# GTPBP10, GTP binding protein 10 in Chlorocebus sabaeus

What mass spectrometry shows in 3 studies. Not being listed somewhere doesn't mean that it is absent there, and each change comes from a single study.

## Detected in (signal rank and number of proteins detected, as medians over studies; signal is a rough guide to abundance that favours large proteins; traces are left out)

- Vero E6 cells [#1200 of 5100 (2 studies, 1100 to 1300)]
- Vero E6 cells (Chlorocebus sabaeus with Severe acute respiratory syndrome coronavirus 2) [#1500 of 5200 (2 studies, 1200 to 1700)]
- COS-7 cells [#2800 of 7900 (1 study)]